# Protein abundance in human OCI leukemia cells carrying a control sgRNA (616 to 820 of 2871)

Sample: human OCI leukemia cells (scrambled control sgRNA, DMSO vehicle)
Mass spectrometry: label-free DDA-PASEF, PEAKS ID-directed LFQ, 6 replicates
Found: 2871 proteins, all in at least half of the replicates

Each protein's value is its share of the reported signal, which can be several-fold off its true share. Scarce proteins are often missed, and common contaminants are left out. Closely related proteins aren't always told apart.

symbol	protein	amount (%)	detected_in
COPE	Coatomer subunit epsilon	0.025	6/6
SLC25A6	ADP/ATP translocase 3	0.025	6/6
AGPS	Alkyldihydroxyacetonephosphate synthase, peroxisomal	0.025	6/6
TXNDC17	Thioredoxin domain-containing protein 17	0.025	6/6
COLGALT1	Procollagen galactosyltransferase 1	0.025	6/6
SMS	Spermine synthase	0.025	6/6
KIF4A	Chromosome-associated kinesin KIF4A	0.025	6/6
HNRNPH1	Heterogeneous nuclear ribonucleoprotein H	0.025	6/6
PSMC1	26S proteasome regulatory subunit 4	0.024	6/6
HDGF	Hepatoma-derived growth factor	0.024	6/6
SNX5	Sorting nexin-5	0.024	6/6
RAB1A	Ras-related protein Rab-1A	0.024	6/6
POLE3	DNA polymerase epsilon subunit 3	0.024	6/6
ELOB	Elongin-B	0.024	6/6
SSRP1	FACT complex subunit SSRP1	0.024	6/6
DDX6	Probable ATP-dependent RNA helicase DDX6	0.024	6/6
HCFC1	Host cell factor 1	0.024	6/6
EIF2AK2	Interferon-induced, double-stranded RNA-activated protein kinase	0.024	6/6
CLIC4	Chloride intracellular channel protein 4	0.024	6/6
RAB11B	Ras-related protein Rab-11B	0.024	6/6
RPL23	Large ribosomal subunit protein uL14	0.024	6/6
RSL1D1	Ribosomal L1 domain-containing protein 1	0.024	6/6
RAB11A	Ras-related protein Rab-11A	0.024	6/6
ATP6V1B2	V-type proton ATPase subunit B, brain isoform	0.024	6/6
FKBP3	Peptidyl-prolyl cis-trans isomerase FKBP3	0.024	6/6
USP15	Ubiquitin carboxyl-terminal hydrolase 15	0.024	6/6
CDC42	Cell division control protein 42 homolog	0.024	6/6
SYK	Tyrosine-protein kinase SYK	0.023	6/6
RANBP2	E3 SUMO-protein ligase RanBP2	0.023	6/6
FAH	Fumarylacetoacetase	0.023	6/6
SHMT2	Serine hydroxymethyltransferase, mitochondrial	0.023	6/6
PRDX6	Peroxiredoxin-6	0.023	6/6
MTHFD1L	Monofunctional C1-tetrahydrofolate synthase, mitochondrial	0.023	6/6
SMC2	Structural maintenance of chromosomes protein 2	0.023	6/6
VTA1	Vacuolar protein sorting-associated protein VTA1 homolog	0.023	6/6
DDX19A	ATP-dependent RNA helicase DDX19A	0.023	6/6
VDAC2	Non-selective voltage-gated ion channel VDAC2	0.023	6/6
RUVBL1	RuvB-like 1	0.023	6/6
ARGLU1	Arginine and glutamate-rich protein 1	0.023	6/6
ARPC5L	Actin-related protein 2/3 complex subunit 5-like protein	0.023	6/6
TAF8	Transcription initiation factor TFIID subunit 8	0.023	6/6
PAK2	Serine/threonine-protein kinase PAK 2	0.023	6/6
ETF1	Eukaryotic peptide chain release factor subunit 1	0.023	6/6
TFRC	Transferrin receptor protein 1	0.023	6/6
BLVRA	Biliverdin reductase A	0.023	6/6
ENO2	Gamma-enolase	0.022	6/6
NMT1	Glycylpeptide N-tetradecanoyltransferase 1	0.022	6/6
PSMB3	Proteasome subunit beta type-3	0.022	6/6
ARHGEF2	Rho guanine nucleotide exchange factor 2	0.022	6/6
UBE2L5	Ubiquitin-conjugating enzyme E2 L5	0.022	6/6
RPL10L	Ribosomal protein uL16-like	0.022	5/6
HAT1	Histone acetyltransferase type B catalytic subunit	0.022	6/6
NPLOC4	Nuclear protein localization protein 4 homolog	0.022	6/6
PGM1	Phosphoglucomutase-1	0.022	6/6
CDV3	Protein CDV3 homolog	0.022	6/6
PGLS	6-phosphogluconolactonase	0.022	6/6
CPSF6	Cleavage and polyadenylation specificity factor subunit 6	0.022	6/6
RALB	Ras-related protein Ral-B	0.022	6/6
NAMPT	Nicotinamide phosphoribosyltransferase	0.022	6/6
HINT1	Adenosine 5'-monophosphoramidase HINT1	0.022	6/6
CHD4	Chromodomain-helicase-DNA-binding protein 4	0.022	6/6
HNRNPA1L3	Heterogeneous nuclear ribonucleoprotein A1-like 3	0.022	3/6
LSM7	U6 snRNA-associated Sm-like protein LSm7	0.021	6/6
DDX19B	ATP-dependent RNA helicase DDX19B	0.021	6/6
DDX3Y	ATP-dependent RNA helicase DDX3Y	0.021	6/6
SNRPA1	U2 small nuclear ribonucleoprotein A'	0.021	6/6
GLUD1	Glutamate dehydrogenase 1, mitochondrial	0.021	6/6
ATP5MG	ATP synthase F(0) complex subunit g, mitochondrial	0.021	6/6
PPP4C	Serine/threonine-protein phosphatase 4 catalytic subunit	0.021	6/6
MCTS1	Malignant T-cell-amplified sequence 1	0.021	6/6
NUCB2	Nucleobindin-2	0.021	6/6
IDH3B	Isocitrate dehydrogenase [NAD] subunit beta, mitochondrial	0.021	6/6
CSDE1	Cold shock domain-containing protein E1	0.021	6/6
SNX12	Sorting nexin-12	0.021	6/6
DEK	Protein DEK	0.021	6/6
POLD1	DNA polymerase delta catalytic subunit	0.021	6/6
CALU	Calumenin	0.021	6/6
AIFM1	Apoptosis-inducing factor 1, mitochondrial	0.021	6/6
ACO2	Aconitate hydratase, mitochondrial	0.021	6/6
H2AC21	Histone H2A type 2-B	0.02	6/6
MRFAP1	MORF4 family-associated protein 1	0.02	6/6
NVL	Nuclear valosin-containing protein-like	0.02	6/6
CPNE1	Copine-1	0.02	6/6
ALYREF	THO complex subunit 4	0.02	6/6
HEXB	Beta-hexosaminidase subunit beta	0.02	6/6
ACAT2	Acetyl-CoA acetyltransferase, cytosolic	0.02	6/6
DCTN2	Dynactin subunit 2	0.02	6/6
ANP32E	Acidic leucine-rich nuclear phosphoprotein 32 family member E	0.02	6/6
ETFB	Electron transfer flavoprotein subunit beta	0.02	6/6
CTSC	Dipeptidyl peptidase 1	0.02	6/6
DNAJC7	DnaJ homolog subfamily C member 7	0.02	6/6
PTRH2	Peptidyl-tRNA hydrolase 2, mitochondrial	0.02	6/6
NAA15	N-alpha-acetyltransferase 15, NatA auxiliary subunit	0.02	6/6
IPO5	Importin-5	0.02	6/6
HPRT1	Hypoxanthine-guanine phosphoribosyltransferase	0.02	6/6
TIMM44	Mitochondrial import inner membrane translocase subunit TIM44	0.02	6/6
FUBP1	Far upstream element-binding protein 1	0.02	6/6
IRF2BP2	Interferon regulatory factor 2-binding protein 2	0.02	6/6
EIF3M	Eukaryotic translation initiation factor 3 subunit M	0.02	6/6
TMED10	Transmembrane emp24 domain-containing protein 10	0.02	6/6
DTYMK	Thymidylate kinase	0.02	6/6
LBR	Delta(14)-sterol reductase LBR	0.02	6/6
HDLBP	Vigilin	0.02	6/6
SEC23B	Protein transport protein Sec23B	0.02	6/6
ST13P5	Putative protein FAM10A5	0.02	6/6
EHD1	EH domain-containing protein 1	0.02	6/6
CKAP5	Cytoskeleton-associated protein 5	0.019	6/6
GTPBP4	GTP-binding protein 4	0.019	6/6
MIF	Macrophage migration inhibitory factor	0.019	6/6
VRK1	Serine/threonine-protein kinase VRK1	0.019	6/6
U2AF1L4	Splicing factor U2AF 26 kDa subunit	0.019	6/6
CMPK1	UMP-CMP kinase	0.019	6/6
ATP1A1	Sodium/potassium-transporting ATPase subunit alpha-1	0.019	6/6
G6PD	Glucose-6-phosphate 1-dehydrogenase	0.019	6/6
HSPA1L	Heat shock 70 kDa protein 1-like	0.019	6/6
SMARCA5	SWI/SNF-related matrix-associated actin-dependent regulator of chromatin subfamily A member 5	0.019	6/6
EEF1D	Elongation factor 1-delta	0.019	6/6
CYRIB	CYFIP-related Rac1 interactor B	0.019	6/6
PRPF40A	Pre-mRNA-processing factor 40 homolog A	0.019	6/6
UHRF1	E3 ubiquitin-protein ligase UHRF1	0.019	6/6
LYAR	Cell growth-regulating nucleolar protein	0.019	6/6
PRPF8	Pre-mRNA-processing-splicing factor 8	0.019	6/6
MBNL1	Muscleblind-like protein 1	0.019	6/6
TTC4	Tetratricopeptide repeat protein 4	0.019	6/6
DNMT1	DNA (cytosine-5)-methyltransferase 1	0.019	6/6
RPA3	Replication protein A 14 kDa subunit	0.019	6/6
ANXA11	Annexin A11	0.019	6/6
TBCA	Tubulin-specific chaperone A	0.019	6/6
GANAB	Neutral alpha-glucosidase AB	0.019	6/6
DNM1L	Dynamin-1-like protein	0.019	6/6
CNDP2	Cytosolic non-specific dipeptidase	0.019	6/6
TRMT10C	tRNA methyltransferase 10 homolog C	0.018	6/6
WDR82	WD repeat-containing protein 82	0.018	6/6
NCAPH	Condensin complex subunit 2	0.018	6/6
CD93	Complement component C1q receptor	0.018	6/6
COPB2	Coatomer subunit beta'	0.018	6/6
PREP	Prolyl endopeptidase	0.018	6/6
IDH3A	Isocitrate dehydrogenase [NAD] subunit alpha, mitochondrial	0.018	6/6
ITPA	Inosine triphosphate pyrophosphatase	0.018	6/6
RAD21	Double-strand-break repair protein rad21 homolog	0.018	6/6
DDX18	ATP-dependent RNA helicase DDX18	0.018	6/6
DDX24	ATP-dependent RNA helicase DDX24	0.018	6/6
RFC4	Replication factor C subunit 4	0.018	6/6
CCDC47	PAT complex subunit CCDC47	0.018	6/6
LONP1	Lon protease homolog, mitochondrial	0.018	6/6
LAP3	Cytosol aminopeptidase	0.018	6/6
SRP72	Signal recognition particle subunit SRP72	0.018	6/6
UBE2V1	Ubiquitin-conjugating enzyme E2 variant 1	0.018	6/6
AKR1A1	Aldo-keto reductase family 1 member A1	0.018	6/6
RPS4Y1	Small ribosomal subunit protein eS4, Y isoform 1	0.018	3/6
STK26	Serine/threonine-protein kinase 26	0.018	6/6
RPL26	Large ribosomal subunit protein uL24	0.018	6/6
TUBB6	Tubulin beta-6 chain	0.017	6/6
TXNDC9	Thioredoxin domain-containing protein 9	0.017	6/6
GNS	N-acetylglucosamine-6-sulfatase	0.017	6/6
CORO1C	Coronin-1C	0.017	6/6
ZC3H15	Zinc finger CCCH domain-containing protein 15	0.017	6/6
EIF4E	Eukaryotic translation initiation factor 4E	0.017	6/6
UCHL5	Ubiquitin carboxyl-terminal hydrolase isozyme L5	0.017	6/6
KIF5B	Kinesin-1 heavy chain	0.017	6/6
HSP90AB4P	Putative heat shock protein HSP 90-beta 4	0.017	5/6
AHNAK	Neuroblast differentiation-associated protein AHNAK	0.017	6/6
LSM12	Protein LSM12	0.017	6/6
SULT1A1	Sulfotransferase 1A1	0.017	6/6
RAD23B	UV excision repair protein RAD23 homolog B	0.017	6/6
CCAR2	Cell cycle and apoptosis regulator protein 2	0.017	6/6
ELOC	Elongin-C	0.016	6/6
EIF3J	Eukaryotic translation initiation factor 3 subunit J	0.016	6/6
PDAP1	28 kDa heat- and acid-stable phosphoprotein	0.016	6/6
PPP4R2	Serine/threonine-protein phosphatase 4 regulatory subunit 2	0.016	6/6
DYNLL1	Dynein light chain 1, cytoplasmic	0.016	6/6
G3BP1	Ras GTPase-activating protein-binding protein 1	0.016	6/6
RO60	RNA-binding protein RO60	0.016	6/6
SEPTIN7	Septin-7	0.016	6/6
JPT1	Jupiter microtubule associated homolog 1	0.016	6/6
PDCD11	Protein RRP5 homolog	0.016	6/6
TPM1	Tropomyosin alpha-1 chain	0.016	5/6
HEBP2	Heme-binding protein 2	0.016	6/6
PPID	Peptidyl-prolyl cis-trans isomerase D	0.016	6/6
ERP29	Endoplasmic reticulum resident protein 29	0.016	6/6
ZNF787	Zinc finger protein 787	0.016	6/6
NEDD8	Ubiquitin-like protein NEDD8	0.016	6/6
ATAD3A	ATPase family AAA domain-containing protein 3A	0.016	6/6
LSM4	U6 snRNA-associated Sm-like protein LSm4	0.016	6/6
PPP2CA	Serine/threonine-protein phosphatase 2A catalytic subunit alpha isoform	0.016	6/6
COPA	Coatomer subunit alpha	0.016	6/6
MACF1	Microtubule-actin cross-linking factor 1, isoforms 1/2/3/4/5	0.016	6/6
DRG1	Developmentally-regulated GTP-binding protein 1	0.016	6/6
ARL8B	ADP-ribosylation factor-like protein 8B	0.016	6/6
PSMB8	Proteasome subunit beta type-8	0.016	6/6
PABPC4	Polyadenylate-binding protein 4	0.016	6/6
SORD	Sorbitol dehydrogenase	0.016	6/6
NDUFB10	NADH dehydrogenase [ubiquinone] 1 beta subcomplex subunit 10	0.016	6/6
PQBP1	Polyglutamine-binding protein 1	0.016	6/6
ACSL4	Long-chain-fatty-acid--CoA ligase 4	0.016	6/6
DHX15	ATP-dependent RNA helicase DHX15	0.016	6/6
FAM50A	Protein FAM50A	0.016	6/6
NUP153	Nuclear pore complex protein Nup153	0.016	6/6
UBL5	Ubiquitin-like protein 5	0.016	6/6
PRPF3	U4/U6 small nuclear ribonucleoprotein Prp3	0.016	6/6
ATG3	Ubiquitin-like-conjugating enzyme ATG3	0.016	6/6
LMAN1	Protein ERGIC-53	0.015	6/6
TTC1	Tetratricopeptide repeat protein 1	0.015	6/6
NPEPPS	Puromycin-sensitive aminopeptidase	0.015	6/6
SEC13	Protein SEC13 homolog	0.015	6/6